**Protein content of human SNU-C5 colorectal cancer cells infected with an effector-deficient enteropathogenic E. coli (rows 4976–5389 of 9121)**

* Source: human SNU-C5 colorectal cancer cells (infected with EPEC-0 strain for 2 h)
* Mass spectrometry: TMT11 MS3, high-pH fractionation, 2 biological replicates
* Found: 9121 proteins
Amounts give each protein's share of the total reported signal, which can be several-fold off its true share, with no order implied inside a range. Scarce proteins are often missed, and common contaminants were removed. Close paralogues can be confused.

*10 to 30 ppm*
gene,protein,matched species
ABCC4,ATP-binding cassette sub-family C member 4,Homo sapiens
ABI2,Abl interactor 2,Homo sapiens
ABL1,Tyrosine-protein kinase ABL1,Homo sapiens
ABRAXAS1,BRCA1-A complex subunit Abraxas 1,Homo sapiens
accA,Acetyl-coenzyme A carboxylase carboxyl transferase subunit alpha,Escherichia coli
accD,Acetyl-coenzyme A carboxylase carboxyl transferase subunit beta,Escherichia coli
ADAM15,Disintegrin and metalloproteinase domain-containing protein 15,Homo sapiens
AIF1L,Allograft inflammatory factor 1-like,Homo sapiens
AK6,Adenylate kinase isoenzyme 6,Homo sapiens
AKT1,RAC-alpha serine/threonine-protein kinase,Homo sapiens
AKT1S1,Proline-rich AKT1 substrate 1,Homo sapiens
AKT2,RAC-beta serine/threonine-protein kinase,Homo sapiens
ALAD,Delta-aminolevulinic acid dehydratase,Homo sapiens
ALAS1,"5-aminolevulinate synthase, non-specific, mitochondrial",Homo sapiens
ALG11,"GDP-Man:Man(3)GlcNAc(2)-PP-Dol alpha-1,2-mannosyltransferase",Homo sapiens
ALG6,"Dolichyl pyrophosphate Man9GlcNAc2 alpha-1,3-glucosyltransferase",Homo sapiens
ALKBH3,Alpha-ketoglutarate-dependent dioxygenase alkB homolog 3,Homo sapiens
AMDHD2,N-acetylglucosamine-6-phosphate deacetylase,Homo sapiens
ANKRD11,Ankyrin repeat domain-containing protein 11,Homo sapiens
ANKRD22,Ankyrin repeat domain-containing protein 22,Homo sapiens
ANO10,Anoctamin-10,Homo sapiens
AP1G2,AP-1 complex subunit gamma-like 2,Homo sapiens
ARAF,Serine/threonine-protein kinase A-Raf,Homo sapiens
ARHGAP27,Rho GTPase-activating protein 27,Homo sapiens
ARL6,ADP-ribosylation factor-like protein 6,Homo sapiens
ARL8B,ADP-ribosylation factor-like protein 8B,Homo sapiens
ARMC9,LisH domain-containing protein ARMC9,Homo sapiens
ASDURF,ASNSD1 upstream open reading frame protein,Homo sapiens
ATAD5,ATPase family AAA domain-containing protein 5,Homo sapiens
ATN1,Atrophin-1,Homo sapiens
ATP2B4,Plasma membrane calcium-transporting ATPase 4,Homo sapiens
ATP5MJ,"ATP synthase F(0) complex subunit j, mitochondrial",Homo sapiens
ATP6V0A2,V-type proton ATPase 116 kDa subunit a 2,Homo sapiens
ATPAF1,ATP synthase mitochondrial F1 complex assembly factor 1,Homo sapiens
B4GALT1,"Beta-1,4-galactosyltransferase 1",Homo sapiens
bamC,Outer membrane protein assembly factor BamC,Escherichia coli
bamD,Outer membrane protein assembly factor BamD,Escherichia coli
BAP1,Ubiquitin carboxyl-terminal hydrolase BAP1,Homo sapiens
BCAR3,Breast cancer anti-estrogen resistance protein 3,Homo sapiens
BCL2L12,Bcl-2-like protein 12,Homo sapiens
betB,Betaine aldehyde dehydrogenase,Escherichia coli
bglA,6-phospho-beta-glucosidase BglA,Escherichia coli
BIRC5,Baculoviral IAP repeat-containing protein 5,Homo sapiens
BNIP1,Vesicle transport protein SEC20,Homo sapiens
BRDT,Bromodomain testis-specific protein,Homo sapiens
BRF1,Transcription factor IIIB 90 kDa subunit,Homo sapiens
BRPF1,Peregrin,Homo sapiens
C19orf47,Uncharacterized protein C19orf47,Homo sapiens
C1D,Nuclear nucleic acid-binding protein C1D,Homo sapiens
CADM4,Cell adhesion molecule 4,Homo sapiens
CAMK1,Calcium/calmodulin-dependent protein kinase type 1,Homo sapiens
CAMK2D,Calcium/calmodulin-dependent protein kinase type II subunit delta,Homo sapiens
CAMSAP3,Calmodulin-regulated spectrin-associated protein 3,Homo sapiens
CASP7,Caspase-7,Homo sapiens
CAV1,Caveolin-1,Homo sapiens
CCDC97,Coiled-coil domain-containing protein 97,Homo sapiens
CCNE1,G1/S-specific cyclin-E1,Homo sapiens
CD59,CD59 glycoprotein,Homo sapiens
CD81,CD81 antigen,Homo sapiens
CDC26,Anaphase-promoting complex subunit CDC26,Homo sapiens
CDH3,Cadherin-3,Homo sapiens
CDK2AP1,Cyclin-dependent kinase 2-associated protein 1,Homo sapiens
CDS1,Phosphatidate cytidylyltransferase 1,Homo sapiens
CEMIP2,Cell surface hyaluronidase CEMIP2,Homo sapiens
CENPH,Centromere protein H,Homo sapiens
CENPV,Centromere protein V,Homo sapiens
CEP192,Centrosomal protein of 192 kDa,Homo sapiens
CEP250,Centrosome-associated protein CEP250,Homo sapiens
CEP97,Centrosomal protein of 97 kDa,Homo sapiens
CFAP36,Cilia- and flagella-associated protein 36,Homo sapiens
CHAC2,Glutathione-specific gamma-glutamylcyclotransferase 2,Homo sapiens
CHMP1B,Charged multivesicular body protein 1b,Homo sapiens
CHMP3,Charged multivesicular body protein 3,Homo sapiens
CINP,Cyclin-dependent kinase 2-interacting protein,Homo sapiens
CIR1,Corepressor interacting with RBPJ 1,Homo sapiens
CISD3,"CDGSH iron-sulfur domain-containing protein 3, mitochondrial",Homo sapiens
CLDN4,Claudin-4,Homo sapiens
CLDND1,Claudin domain-containing protein 1,Homo sapiens
CLN5,Bis(monoacylglycero)phosphate synthase CLN5,Homo sapiens
CMC4,Cx9C motif-containing protein 4,Homo sapiens
CNOT7,CCR4-NOT transcription complex subunit 7,Homo sapiens
COPRS,Coordinator of PRMT5 and differentiation stimulator,Homo sapiens
COQ6,"Ubiquinone biosynthesis monooxygenase COQ6, mitochondrial",Homo sapiens
COQ8A,"Atypical kinase COQ8A, mitochondrial",Homo sapiens
CORO2B,Coronin-2B,Homo sapiens
CRIM1,Cysteine-rich motor neuron 1 protein,Homo sapiens
CRIP2,Cysteine-rich protein 2,Homo sapiens
crp,DNA-binding transcriptional dual regulator CRP,Escherichia coli
CSNK1D,Casein kinase I isoform delta,Homo sapiens
CSNK1G3,Casein kinase I isoform gamma-3,Homo sapiens
CTNNBIP1,Beta-catenin-interacting protein 1,Homo sapiens
CTSV,Cathepsin L2,Homo sapiens
CUSTOS,Protein CUSTOS,Homo sapiens
CYB561,Transmembrane ascorbate-dependent reductase CYB561,Homo sapiens
CYB5R4,Cytochrome b5 reductase 4,Homo sapiens
dacA,D-alanyl-D-alanine carboxypeptidase DacA,Escherichia coli
DCUN1D3,DCN1-like protein 3,Homo sapiens
DDR1,Epithelial discoidin domain-containing receptor 1,Homo sapiens
deaD,ATP-dependent RNA helicase DeaD,Escherichia coli
DENND10,DENN domain-containing protein 10,Homo sapiens
DHX35,Probable ATP-dependent RNA helicase DHX35,Homo sapiens
DNAAF2,Protein kintoun,Homo sapiens
dnaJ,Chaperone protein DnaJ,Escherichia coli
DNAJC14,DnaJ homolog subfamily C member 14,Homo sapiens
DROSHA,Ribonuclease 3,Homo sapiens
DTNBP1,Dysbindin,Homo sapiens
DYNLT1,Dynein light chain Tctex-type 1,Homo sapiens
EAPP,E2F-associated phosphoprotein,Homo sapiens
EFR3A,Protein EFR3 homolog A,Homo sapiens
ELMO3,Engulfment and cell motility protein 3,Homo sapiens
EMC6,ER membrane protein complex subunit 6,Homo sapiens
entE,Enterobactin synthase component E,Escherichia coli
ERCC5,DNA excision repair protein ERCC-5,Homo sapiens
fabA,3-hydroxydecanoyl-[acyl-carrier-protein] dehydratase,Escherichia coli
FAM32A,Protein FAM32A,Homo sapiens
FARS2,"Phenylalanine--tRNA ligase, mitochondrial",Homo sapiens
fbp,"Fructose-1,6-bisphosphatase class 1",Escherichia coli
FBXO21,F-box only protein 21,Homo sapiens
FBXO28,F-box only protein 28,Homo sapiens
FBXO3,F-box only protein 3,Homo sapiens
FBXO5,F-box only protein 5,Homo sapiens
fcl,GDP-L-fucose synthase,Escherichia coli
FEM1B,Protein fem-1 homolog B,Homo sapiens
ffh,Signal recognition particle protein,Escherichia coli
FGD6,"FYVE, RhoGEF and PH domain-containing protein 6",Homo sapiens
FITM2,Acyl-coenzyme A diphosphatase FITM2,Homo sapiens
fklB,FKBP-type 22 kDa peptidyl-prolyl cis-trans isomerase,Escherichia coli
fldA,Flavodoxin 1,Escherichia coli
FOXK2,Forkhead box protein K2,Homo sapiens
FPGS,"Folylpolyglutamate synthase, mitochondrial",Homo sapiens
FZD6,Frizzled-6,Homo sapiens
GALK2,N-acetylgalactosamine kinase,Homo sapiens
GALT,Galactose-1-phosphate uridylyltransferase,Homo sapiens
GCC1,GRIP and coiled-coil domain-containing protein 1,Homo sapiens
gfcE,Putative polysaccharide export protein GfcE,Escherichia coli
GLB1L2,Beta-galactosidase-1-like protein 2,Homo sapiens
gldA,Glycerol dehydrogenase,Escherichia coli
gltA,Citrate synthase,Escherichia coli
gltX,Glutamate--tRNA ligase,Escherichia coli
gmd,"GDP-mannose 4,6-dehydratase",Escherichia coli
GMEB1,Glucocorticoid modulatory element-binding protein 1,Homo sapiens
gmhA,Phosphoheptose isomerase,Escherichia coli
GPC1,Glypican-1,Homo sapiens
GPR107,Protein GPR107,Homo sapiens
GPRIN1,G protein-regulated inducer of neurite outgrowth 1,Homo sapiens
grpE,Protein GrpE,Escherichia coli
GTF3A,Transcription factor IIIA,Homo sapiens
GTPBP3,"5-taurinomethyluridine-[tRNA] synthase subunit GTPB3, mitochondrial",Homo sapiens
GUSB,Beta-glucuronidase,Homo sapiens
H3-3A,Histone H3.3,Homo sapiens
HACD2,Very-long-chain (3R)-3-hydroxyacyl-CoA dehydratase 2,Homo sapiens
HAUS4,HAUS augmin-like complex subunit 4,Homo sapiens
HAUS8,HAUS augmin-like complex subunit 8,Homo sapiens
HDAC3,Histone deacetylase 3,Homo sapiens
HDAC7,Histone deacetylase 7,Homo sapiens
HEATR5A,HEAT repeat-containing protein 5A,Homo sapiens
HID1,Protein HID1,Homo sapiens
HMG20A,High mobility group protein 20A,Homo sapiens
HMGXB4,HMG domain-containing protein 4,Homo sapiens
HOMER1,Homer protein homolog 1,Homo sapiens
HOXB8,Homeobox protein Hox-B8,Homo sapiens
HPSE,Heparanase,Homo sapiens
HRAS,GTPase HRas,Homo sapiens
HS1BP3,HCLS1-binding protein 3,Homo sapiens
ICE1,Little elongation complex subunit 1,Homo sapiens
IER3IP1,Immediate early response 3-interacting protein 1,Homo sapiens
IFT25,Intraflagellar transport protein 25 homolog,Homo sapiens
IFT81,Intraflagellar transport protein 81 homolog,Homo sapiens
IL1RAP,Interleukin-1 receptor accessory protein,Homo sapiens
INIP,SOSS complex subunit C,Homo sapiens
INO80C,INO80 complex subunit C,Homo sapiens
INO80E,INO80 complex subunit E,Homo sapiens
INTS14,Integrator complex subunit 14,Homo sapiens
IP6K1,Inositol hexakisphosphate kinase 1,Homo sapiens
IRS1,Insulin receptor substrate 1,Homo sapiens
ISG20,Interferon-stimulated gene 20 kDa protein,Homo sapiens
ISG20L2,Interferon-stimulated 20 kDa exonuclease-like 2,Homo sapiens
ITM2C,Integral membrane protein 2C,Homo sapiens
JAGN1,Protein jagunal homolog 1,Homo sapiens
JAK1,Tyrosine-protein kinase JAK1,Homo sapiens
KAT8,Histone acetyltransferase KAT8,Homo sapiens
KCNAB2,Voltage-gated potassium channel subunit beta-2,Homo sapiens
KDM3A,Lysine-specific demethylase 3A,Homo sapiens
KIFAP3,Kinesin-associated protein 3,Homo sapiens
KLK6,Kallikrein-6,Homo sapiens
ldhA,D-lactate dehydrogenase,Escherichia coli
lepA,Elongation factor 4,Escherichia coli
LIF,Leukemia inhibitory factor,Homo sapiens
lptD,LPS-assembly protein LptD,Escherichia coli
LRRC41,Leucine-rich repeat-containing protein 41,Homo sapiens
LRRC8D,Volume-regulated anion channel subunit LRRC8D,Homo sapiens
LYRM4,LYR motif-containing protein 4,Homo sapiens
LYSMD2,LysM and putative peptidoglycan-binding domain-containing protein 2,Homo sapiens
MACO1,Macoilin,Homo sapiens
maeB,NADP-dependent malic enzyme,Escherichia coli
MAGED1,Melanoma-associated antigen D1,Homo sapiens
manB,Phosphomannomutase,Escherichia coli
MANBA,Beta-mannosidase,Homo sapiens
manZ,PTS system mannose-specific EIID component,Escherichia coli
maoP,Macrodomain Ori protein,Escherichia coli
map,Methionine aminopeptidase,Escherichia coli
MAP3K2,Mitogen-activated protein kinase kinase kinase 2,Homo sapiens
MAPKAPK2,MAP kinase-activated protein kinase 2,Homo sapiens
MAPRE3,Microtubule-associated protein RP/EB family member 3,Homo sapiens
MARK3,MAP/microtubule affinity-regulating kinase 3,Homo sapiens
MARVELD3,MARVEL domain-containing protein 3,Homo sapiens
MASTL,Serine/threonine-protein kinase greatwall,Homo sapiens
MBLAC2,Acyl-coenzyme A thioesterase MBLAC2,Homo sapiens
MCFD2,Multiple coagulation factor deficiency protein 2,Homo sapiens
MCOLN2,Mucolipin-2,Homo sapiens
MEAF6,Chromatin modification-related protein MEAF6,Homo sapiens
MED13,Mediator of RNA polymerase II transcription subunit 13,Homo sapiens
MED21,Mediator of RNA polymerase II transcription subunit 21,Homo sapiens
metQ,D-methionine-binding lipoprotein MetQ,Escherichia coli
MIEN1,Migration and invasion enhancer 1,Homo sapiens
mlaC,Intermembrane phospholipid transport system binding protein MlaC,Escherichia coli
MLF2,Myeloid leukemia factor 2,Homo sapiens
MMAA,"Methylmalonic aciduria type A protein, mitochondrial",Homo sapiens
MMGT1,ER membrane protein complex subunit 5,Homo sapiens
MRPL21,Large ribosomal subunit protein bL21m,Homo sapiens
MRPS33,Small ribosomal subunit protein mS33,Homo sapiens
MSMO1,Methylsterol monooxygenase 1,Homo sapiens
MTCL1,Microtubule cross-linking factor 1,Homo sapiens
MTERF3,"Transcription termination factor 3, mitochondrial",Homo sapiens
MTG1,Mitochondrial ribosome-associated GTPase 1,Homo sapiens
MTIF3,"Translation initiation factor IF-3, mitochondrial",Homo sapiens
MTMR14,"Phosphatidylinositol-3,5-bisphosphate 3-phosphatase MTMR14",Homo sapiens
murA,UDP-N-acetylglucosamine 1-carboxyvinyltransferase,Escherichia coli
MYO18B,Unconventional myosin-XVIIIb,Homo sapiens
NACC1,Nucleus accumbens-associated protein 1,Homo sapiens
nadE,NH(3)-dependent NAD(+) synthetase,Escherichia coli
NAT14,Probable N-acetyltransferase 14,Homo sapiens
NAV1,Neuron navigator 1,Homo sapiens
NDUFA3,NADH dehydrogenase [ubiquinone] 1 alpha subcomplex subunit 3,Homo sapiens
NDUFAF7,"Protein arginine methyltransferase NDUFAF7, mitochondrial",Homo sapiens
NECTIN2,Nectin-2,Homo sapiens
NEMP1,Nuclear envelope integral membrane protein 1,Homo sapiens
NME3,Nucleoside diphosphate kinase 3,Homo sapiens
NOL12,Nucleolar protein 12,Homo sapiens
NOP10,H/ACA ribonucleoprotein complex subunit 3,Homo sapiens
NRF1,Nuclear respiratory factor 1,Homo sapiens
NSD1,"Histone-lysine N-methyltransferase, H3 lysine-36 specific",Homo sapiens
NSUN4,5-cytosine rRNA methyltransferase NSUN4,Homo sapiens
NT5C3B,7-methylguanosine phosphate-specific 5'-nucleotidase,Homo sapiens
NUDT12,NAD-capped RNA hydrolase NUDT12,Homo sapiens
NUFIP1,FMR1-interacting protein NUFIP1,Homo sapiens
nuoC,NADH-quinone oxidoreductase subunit C/D,Escherichia coli
ODF2,Outer dense fiber protein 2,Homo sapiens
OXSM,"3-oxoacyl-[acyl-carrier-protein] synthase, mitochondrial",Homo sapiens
PALD1,Paladin,Homo sapiens
PARP2,Poly [ADP-ribose] polymerase 2,Homo sapiens
PCBP3,Poly(rC)-binding protein 3,Homo sapiens
pepT,Peptidase T,Escherichia coli
PEX1,Peroxisomal ATPase PEX1,Homo sapiens
PEX11B,Peroxisomal membrane protein 11B,Homo sapiens
PFKFB3,"6-phosphofructo-2-kinase/fructose-2,6-bisphosphatase 3",Homo sapiens
pgl,6-phosphogluconolactonase,Escherichia coli
PHACTR4,Phosphatase and actin regulator 4,Homo sapiens
PHRF1,PHD and RING finger domain-containing protein 1,Homo sapiens
PHYH,"Phytanoyl-CoA dioxygenase, peroxisomal",Homo sapiens
PI4KB,Phosphatidylinositol 4-kinase beta,Homo sapiens
PIP4P1,"Type 1 phosphatidylinositol 4,5-bisphosphate 4-phosphatase",Homo sapiens
PLAUR,Urokinase plasminogen activator surface receptor,Homo sapiens
PLD2,Phospholipase D2,Homo sapiens
PLEKHG3,Pleckstrin homology domain-containing family G member 3,Homo sapiens
PMF1,Polyamine-modulated factor 1,Homo sapiens
POFUT2,GDP-fucose protein O-fucosyltransferase 2,Homo sapiens
POLE2,DNA polymerase epsilon subunit 2,Homo sapiens
POMGNT2,"Protein O-linked-mannose beta-1,4-N-acetylglucosaminyltransferase 2",Homo sapiens
POP7,Ribonuclease P protein subunit p20,Homo sapiens
PPP1R11,E3 ubiquitin-protein ligase PPP1R11,Homo sapiens
PPP1R21,Protein phosphatase 1 regulatory subunit 21,Homo sapiens
PRAG1,Inactive tyrosine-protein kinase PRAG1,Homo sapiens
PRDM2,PR domain zinc finger protein 2,Homo sapiens
prfB,Peptide chain release factor RF2,Escherichia coli
proQ,RNA chaperone ProQ,Escherichia coli
PRXL2B,Prostamide/prostaglandin F synthase,Homo sapiens
PSMG3,Proteasome assembly chaperone 3,Homo sapiens
PTCD2,"Pentatricopeptide repeat-containing protein 2, mitochondrial",Homo sapiens
PTPRA,Receptor-type tyrosine-protein phosphatase alpha,Homo sapiens
purE,N5-carboxyaminoimidazole ribonucleotide mutase,Escherichia coli
PYGO2,Pygopus homolog 2,Homo sapiens
QTRT1,Queuine tRNA-ribosyltransferase catalytic subunit 1,Homo sapiens
RAB20,Ras-related protein Rab-20,Homo sapiens
RAB27A,Ras-related protein Rab-27A,Homo sapiens
RAB27B,Ras-related protein Rab-27B,Homo sapiens
RAB3B,Ras-related protein Rab-3B,Homo sapiens
RAB5IF,GEL complex subunit OPTI,Homo sapiens
RAB8B,Ras-related protein Rab-8B,Homo sapiens
RAD1,Cell cycle checkpoint protein RAD1,Homo sapiens
RAD51,DNA repair protein RAD51 homolog 1,Homo sapiens
RAD51AP1,RAD51-associated protein 1,Homo sapiens
RAF1,RAF proto-oncogene serine/threonine-protein kinase,Homo sapiens
RAP2B,Ras-related protein Rap-2b,Homo sapiens
RAVER2,Ribonucleoprotein PTB-binding 2,Homo sapiens
RBBP8,DNA endonuclease RBBP8,Homo sapiens
RBIS,Ribosomal biogenesis factor,Homo sapiens
RBM4,RNA-binding protein 4,Homo sapiens
rcsB,Transcriptional regulatory protein RcsB,Escherichia coli
REEP3,Receptor expression-enhancing protein 3,Homo sapiens
rhlB,ATP-dependent RNA helicase RhlB,Escherichia coli
RHOT1,Mitochondrial Rho GTPase 1,Homo sapiens
RIOK3,Serine/threonine-protein kinase RIO3,Homo sapiens
RMC1,Regulator of MON1-CCZ1 complex,Homo sapiens
RMDN3,Regulator of microtubule dynamics protein 3,Homo sapiens
RNF123,E3 ubiquitin-protein ligase RNF123,Homo sapiens
RNF181,E3 ubiquitin-protein ligase RNF181,Homo sapiens
RPE,Ribulose-phosphate 3-epimerase,Homo sapiens
rpmD,Large ribosomal subunit protein uL30,Escherichia coli
rpsQ,Small ribosomal subunit protein uS17,Escherichia coli
RSBN1,Lysine-specific demethylase 9,Homo sapiens
RTTN,Rotatin,Homo sapiens
SAMD4B,Protein Smaug homolog 2,Homo sapiens
SCRN2,Secernin-2,Homo sapiens
SDR16C5,Epidermal retinol dehydrogenase 2,Homo sapiens
SELENOM,Selenoprotein M,Homo sapiens
SENP1,Sentrin-specific protease 1,Homo sapiens
SERINC1,Serine incorporator 1,Homo sapiens
SHROOM3,Protein Shroom3,Homo sapiens
skp,Chaperone protein Skp,Escherichia coli
SLC25A17,Peroxisomal membrane protein PMP34,Homo sapiens
SLC25A20,Mitochondrial carnitine/acylcarnitine carrier protein,Homo sapiens
SLC31A1,High affinity copper uptake protein 1,Homo sapiens
SLC35A2,UDP-galactose translocator,Homo sapiens
SLC7A11,Cystine/glutamate transporter,Homo sapiens
SLC9A1,Sodium/hydrogen exchanger 1,Homo sapiens
SLF1,SMC5-SMC6 complex localization factor protein 1,Homo sapiens
SNX13,Sorting nexin-13,Homo sapiens
SNX14,Sorting nexin-14,Homo sapiens
SNX15,Sorting nexin-15,Homo sapiens
speA,Biosynthetic arginine decarboxylase,Escherichia coli
SQLE,Squalene monooxygenase,Homo sapiens
SRD5A3,Polyprenal reductase,Homo sapiens
SRGAP1,SLIT-ROBO Rho GTPase-activating protein 1,Homo sapiens
sspA,Stringent starvation protein A,Escherichia coli
STARD10,START domain-containing protein 10,Homo sapiens
STEAP1,STEAP1 protein,Homo sapiens
STK32C,Serine/threonine-protein kinase 32C,Homo sapiens
STMN3,Stathmin-3,Homo sapiens
STX10,Syntaxin-10,Homo sapiens
STX17,Syntaxin-17,Homo sapiens
STX4,Syntaxin-4,Homo sapiens
STXBP5,Syntaxin-binding protein 5,Homo sapiens
SUPT4H1,Transcription elongation factor SPT4,Homo sapiens
SUPT7L,STAGA complex 65 subunit gamma,Homo sapiens
SYK,Tyrosine-protein kinase SYK,Homo sapiens
TADA1,Transcriptional adapter 1,Homo sapiens
TADA3,Transcriptional adapter 3,Homo sapiens
TAOK2,Serine/threonine-protein kinase TAO2,Homo sapiens
TAPBPL,Tapasin-related protein,Homo sapiens
TATDN2,3'-5' RNA nuclease TATDN2,Homo sapiens
TBC1D13,TBC1 domain family member 13,Homo sapiens
TIFA,TRAF-interacting protein with FHA domain-containing protein A,Homo sapiens
TIMM22,Mitochondrial import inner membrane translocase subunit Tim22,Homo sapiens
TIMM29,Mitochondrial import inner membrane translocase subunit Tim29,Homo sapiens
TIMP1,Metalloproteinase inhibitor 1,Homo sapiens
TINAGL1,Tubulointerstitial nephritis antigen-like,Homo sapiens
TJAP1,Tight junction-associated protein 1,Homo sapiens
TMA7,Translation machinery-associated protein 7,Homo sapiens
TMBIM6,Bax inhibitor 1,Homo sapiens
TMED3,Transmembrane emp24 domain-containing protein 3,Homo sapiens
TMEM11,"Transmembrane protein 11, mitochondrial",Homo sapiens
TMEM181,Transmembrane protein 181,Homo sapiens
TMEM65,Transmembrane protein 65,Homo sapiens
TNK1,Non-receptor tyrosine-protein kinase TNK1,Homo sapiens
tolB,Tol-Pal system protein TolB,Escherichia coli
topA,DNA topoisomerase 1,Escherichia coli
TPBG,Trophoblast glycoprotein,Homo sapiens
TRAPPC2L,Trafficking protein particle complex subunit 2-like protein,Homo sapiens
trxA,Thioredoxin 1,Escherichia coli
TSSC4,U5 small nuclear ribonucleoprotein TSSC4,Homo sapiens
TTC5,Tetratricopeptide repeat protein 5,Homo sapiens
TVP23C,Golgi apparatus membrane protein TVP23 homolog C,Homo sapiens
TXNRD2,"Thioredoxin reductase 2, mitochondrial",Homo sapiens
typA,GTP-binding protein TypA/BipA,Escherichia coli
UBAC1,Ubiquitin-associated domain-containing protein 1,Homo sapiens
UBE2E1,Ubiquitin-conjugating enzyme E2 E1,Homo sapiens
UBE2E3,Ubiquitin-conjugating enzyme E2 E3,Homo sapiens
UBN1,Ubinuclein-1,Homo sapiens
UBXN6,UBX domain-containing protein 6,Homo sapiens
udp,Uridine phosphorylase,Escherichia coli
UNC119,Protein unc-119 homolog A,Homo sapiens
UQCR10,Cytochrome b-c1 complex subunit 9,Homo sapiens
USP1,Ubiquitin carboxyl-terminal hydrolase 1,Homo sapiens
USP32,Ubiquitin carboxyl-terminal hydrolase 32,Homo sapiens
uspA,Universal stress protein A,Escherichia coli
UXT,Protein UXT,Homo sapiens
VANGL1,Vang-like protein 1,Homo sapiens
VPS13A,Intermembrane lipid transfer protein VPS13A,Homo sapiens
VTI1A,Vesicle transport through interaction with t-SNAREs homolog 1A,Homo sapiens
WASF1,Actin-binding protein WASF1,Homo sapiens
WASH2P,WAS protein family homolog 2,Homo sapiens
WASHC3,WASH complex subunit 3,Homo sapiens
WDCP,WD repeat and coiled-coil-containing protein,Homo sapiens
WRAP73,WD repeat-containing protein WRAP73,Homo sapiens
WWP2,NEDD4-like E3 ubiquitin-protein ligase WWP2,Homo sapiens
yajC,Sec translocon accessory complex subunit YajC,Escherichia coli
ybaB,Nucleoid-associated protein YbaB,Escherichia coli
ydfZ,Putative selenoprotein YdfZ,Escherichia coli
yfgM,Ancillary SecYEG translocon subunit,Escherichia coli
yiaF,Uncharacterized protein YiaF,Escherichia coli
yibN,Uncharacterized protein YibN,Escherichia coli
YIPF4,Protein YIPF4,Homo sapiens
ZBTB11,Zinc finger and BTB domain-containing protein 11,Homo sapiens
ZFP36L2,mRNA decay activator protein ZFP36L2,Homo sapiens
ZKSCAN1,Zinc finger protein with KRAB and SCAN domains 1,Homo sapiens
ZMYND11,Zinc finger MYND domain-containing protein 11,Homo sapiens
ZNF146,Zinc finger protein OZF,Homo sapiens
ZNF316,Zinc finger protein 316,Homo sapiens
ZNF460,Zinc finger protein 460,Homo sapiens
ZNF48,Zinc finger protein 48,Homo sapiens
ZNF592,Zinc finger protein 592,Homo sapiens
ZNF629,Zinc finger protein 629,Homo sapiens
ZNRF2,E3 ubiquitin-protein ligase ZNRF2,Homo sapiens